Proteins in the body column of the sea anemone Bunodosoma cavernatum after constant-temperature acclimation and heat stress

Bunodosoma cavernatum is a sea anemone from the Gulf of Mexico. These animals were kept at a constant 28 °C for about six weeks and then held at 32 °C for two weeks to mimic marine heat stress. A biopsy from the middle of the body column was extracted in a salt buffer and analysed by shotgun mass spectrometry. Proteins were identified against sequences from other sea anemones, so many names are those of homologs from related species.

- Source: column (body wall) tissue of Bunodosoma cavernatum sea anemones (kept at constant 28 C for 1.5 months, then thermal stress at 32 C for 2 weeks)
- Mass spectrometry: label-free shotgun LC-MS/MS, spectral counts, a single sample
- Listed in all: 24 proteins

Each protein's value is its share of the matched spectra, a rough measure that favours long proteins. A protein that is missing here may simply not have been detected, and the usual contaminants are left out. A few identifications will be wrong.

rank	id	accession	protein name	matched species	abundance (%)
1	LOC116305986	A0A6P8IXP3	Actin, cytoplasmic-like	Actinia tenebrosa	20
2	LOC116302420	A0A6P8IMG4	Aminopeptidase W07G4.4	Actinia tenebrosa	9.4
3	LOC116300146	A0A6P8I9T7	Glyceraldehyde-3-phosphate dehydrogenase	Actinia tenebrosa	9.2
4	LOC116288771	A0A6P8H7K2	Fructose-bisphosphate aldolase	Actinia tenebrosa	8.8
5	LOC116290923	A0A6P8HDY8	thioredoxin-dependent peroxiredoxin	Actinia tenebrosa	7.1
6	LOC116305872	A0A6P8IWE9	Filamin-A-like	Actinia tenebrosa	6
7	LOC116292966	A0A6P8HMF1	Vitellogenin-1-like isoform X3	Actinia tenebrosa	6
8	LOC116307680	A0A6P8J1N3	Acidic mammalian chitinase-like	Actinia tenebrosa	3.3
9	LOC116302485	A0A6P8ILG1	Major antigen-like	Actinia tenebrosa	2.7
10	CuZnSODb	Q8I807	Superoxide dismutase	Anemonia viridis	2.5
11	A0A913YD01	A0A913YD01	Thioredoxin domain-containing protein	Exaiptasia diaphana	1.9
12	NaTx	A0A0S1M175	Sodium channel toxin protein	Anemonia sulcata	1.7
13	LOC116288647	A0A6P8HFH9	Heat shock cognate 71 kDa protein	Actinia tenebrosa	1.7
14	LOC116298266	A0A6P8I4W3	Uncharacterized protein LOC116298266	Actinia tenebrosa	1.7
15	LOC116303629	A0A6P8IPS3	Tropomyosin-like	Actinia tenebrosa	1.7
16	LOC116286477	A0A6P8H8V9	ZP domain-containing protein-like	Actinia tenebrosa	1.7
17	A0A913Y8A7	A0A913Y8A7	Actin	Exaiptasia diaphana	1.7
18	A0A913WT73	A0A913WT73	Fructose-bisphosphate aldolase	Exaiptasia diaphana	1.5
19	P86468	P86468	Toxin Bcs III 15.09	Bunodosoma cavernatum	1.5
20	A0A913XAC8	A0A913XAC8	Actin	Exaiptasia diaphana	1.2
21	LOC116309061	A0A6P8J6M5	Calmodulin-like protein 12	Actinia tenebrosa	1
22	LOC116296968	A0A6P8I8H1	Nucleoside diphosphate kinase	Actinia tenebrosa	0.83
23	LOC116304410	A0A6P8IS64	Triosephosphate isomerase	Actinia tenebrosa	0.62
24	LOC116301744	A0A6P8IIX3	ZP domain-containing protein-like	Actinia tenebrosa	0.62

Cytoplasmic actin leads the list, and the glycolytic enzymes glyceraldehyde-3-phosphate dehydrogenase and fructose-bisphosphate aldolase rank high. Antioxidant proteins are also prominent, including a thioredoxin-dependent peroxiredoxin and Cu/Zn superoxide dismutase. Venom components such as a sodium channel toxin and toxin Bcs III 15.09 appear even in the column, and a vitellogenin-like yolk protein ranks high. Values are shares of the sample's spectral counts, so they show relative rather than absolute amounts.